== CL 16:0_16:0_18:1_18:1 ==

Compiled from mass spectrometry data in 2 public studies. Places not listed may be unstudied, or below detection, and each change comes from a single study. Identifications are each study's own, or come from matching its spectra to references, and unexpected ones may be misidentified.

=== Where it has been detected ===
* 1771 cells (Canis lupus familiaris) — 1 study
* Bliley cells (Canis lupus familiaris) — 1 study
* CMT12 cells (Canis lupus familiaris) — 1 study
* CMT27 cells (Canis lupus familiaris) — 1 study
* Den-HSA cells (Canis lupus familiaris) — 1 study
* OS24 cells (Canis lupus familiaris) — 1 study
* Tyler1 cells (Canis lupus familiaris) — 1 study

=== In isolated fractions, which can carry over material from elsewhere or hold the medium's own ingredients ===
* skeletal muscle, mitochondria (Mus musculus) — 1 study